## 5573116 – Cytochrome P450 in Aedes aegypti

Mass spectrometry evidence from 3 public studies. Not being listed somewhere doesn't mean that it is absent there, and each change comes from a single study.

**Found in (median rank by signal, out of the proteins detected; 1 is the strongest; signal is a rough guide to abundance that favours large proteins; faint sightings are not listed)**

  larva — no. 440 of 860 (1 study)
  Aag-2 cells — no. 630 of 1400 (1 study)
  Aag-2 cells (Aedes aegypti with Chikungunya virus) — no. 600 of 1300 (1 study)
  testis (Aedes aegypti with Wolbachia pipientis) — no. 1100 of 2400 (1 study)